== Pseudomonas aeruginosa PA3455 Polyphosphate:AMP phosphotransferase ==

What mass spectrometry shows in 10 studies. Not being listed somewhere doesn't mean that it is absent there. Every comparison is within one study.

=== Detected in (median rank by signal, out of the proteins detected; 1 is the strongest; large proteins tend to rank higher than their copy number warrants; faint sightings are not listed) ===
- cultured cells; no. 910 of 2800 (9 studies, middle half 730 to 1100)
- cultured cells (Pseudomonas aeruginosa with Pseudomonas phage WCHPA-P1); no. 1100 of 3400 (1 study)
- cultured cells (Pseudomonas aeruginosa with Pseudomonas phage phiKZ); no. 1400 of 3300 (1 study)

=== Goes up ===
- Pseudomonas aeruginosa clinical isolate LESB58 grown in cation-adjusted Mueller-Hinton broth; hydrogen peroxide (2 h) vs untreated 2 h control: 1.7x (n=4)